== Dusp15, Dual specificity protein phosphatase 15 in Mus musculus [Q8R4V2] ==

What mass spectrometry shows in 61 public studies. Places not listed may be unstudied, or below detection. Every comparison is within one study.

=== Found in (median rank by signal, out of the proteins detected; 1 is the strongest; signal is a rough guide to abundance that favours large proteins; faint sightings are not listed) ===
  dorsal root ganglion; no. 960 of 7900 (3 studies, 740 to 1400)
  sciatic nerve; no. 830 of 5500 (6 studies, 340 to 1600)
  spinal cord; no. 1200 of 3400 (4 studies, 770 to 2400)
  cerebellum; no. 2300 of 6000 (5 studies, 1400 to 3600)
  peripheral nerve; no. 1700 of 2900 (1 study)
  ventral tegmental area; no. 2000 of 3200 (1 study)
  hypothalamus; no. 2800 of 6600 (2 studies, 2000 to 3700)
  brain; no. 3000 of 6700 (17 studies, middle half 2500 to 3600)
  thalamus; no. 3400 of 8800 (1 study)
  corpus callosum; no. 3000 of 5100 (2 studies)
  hippocampus; no. 3600 of 6700 (8 studies, middle half 3100 to 4100)
  cerebral cortex; no. 4000 of 7100 (4 studies, 1900 to 4600)
  cortex; no. 4300 of 6700 (1 study)
  striatum; no. 4800 of 7800 (3 studies, 3700 to 4900)
  glomerulus; no. 4400 of 6300 (1 study)
  forebrain; no. 5300 of 7600 (1 study)

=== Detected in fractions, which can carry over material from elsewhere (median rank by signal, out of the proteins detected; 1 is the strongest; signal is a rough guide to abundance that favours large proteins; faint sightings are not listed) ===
  sciatic nerve, myelin; no. 44 of 1000 (1 study)
  brain and spinal cord, myelin; no. 360 of 4400 (1 study)
  spinal cord, insoluble fraction; no. 880 of 3800 (1 study)

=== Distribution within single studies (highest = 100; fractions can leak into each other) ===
  cerebellum 100, cerebral cortex 65, hippocampus 47
  brain 100, subcutaneous white adipose tissue 24
  sciatic nerve 100, dorsal root ganglion 34, dorsal spinal cord 23

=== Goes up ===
  4 weeks vs 1 week of age — brain of C57BL/6J mice — 3.5-fold (n=9)
  Tmed6 knockdown vs control — mouse MIN6 pancreatic beta-cells — 1.6-fold (n=4)
  Mfn2 knockout vs control, at 8 weeks — YFP-high sorted Purkinje neurons of mice — 5-fold (n=3)
  14-week-old vs 4-week-old females — sciatic nerve of C57BL/6J mice — 1.8-fold (n=3)

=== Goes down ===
  activated vs naive — primary B cells from mouse lymph nodes — quantified only in Naive (n=3)
  anti-CD40 (40 h) vs naive — B cells purified from lymph nodes of adult C57BL/6 mice — 2.2-fold (n=3)
  anti-CD40 + IL-4 (40 h) vs naive — B cells purified from lymph nodes of adult C57BL/6 mice — 2.3-fold (n=3)
  anti-IgM (40 h) vs naive — B cells purified from lymph nodes of adult C57BL/6 mice — 4.6-fold (n=3)
  anti-IgM + anti-CD40 (40 h) vs naive — B cells purified from lymph nodes of adult C57BL/6 mice — 4-fold (n=3); this study has 2 more such comparisons
  spared nerve injury vs sham surgery, 14 days after — sciatic nerve of 4-week-old male mice — 2.1-fold (n=6)
  low-pain neuromas vs uninjured intact nerves — sciatic nerve tissue of adult mice — 1.3-fold (n=6)
  high-pain neuromas vs uninjured intact nerves — sciatic nerve tissue of adult mice — 1.3-fold (n=6)

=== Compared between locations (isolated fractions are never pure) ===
  kidney vs brain — Mus musculus — 2.8-fold lower (n=2)
  liver vs brain — Mus musculus — 3.5-fold lower (n=2)